Title: PA14_21120 (Secreted protein) in Pseudomonas aeruginosa [A0A0H2ZDZ5]

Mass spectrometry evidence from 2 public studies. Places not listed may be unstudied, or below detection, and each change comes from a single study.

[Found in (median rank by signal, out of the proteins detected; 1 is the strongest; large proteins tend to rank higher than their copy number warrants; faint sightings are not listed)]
pellicle biofilm — rank 27 of 1800 (1 study)
cultured cells — rank 1800 of 3300 (2 studies, 1100 to 2500)

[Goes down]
nutrient-replete growth vs 48 h nitrogen starvation, in Pseudomonas aeruginosa UCBPP-PA14 cells in MOPS minimal medium: 8.6-fold (n=4)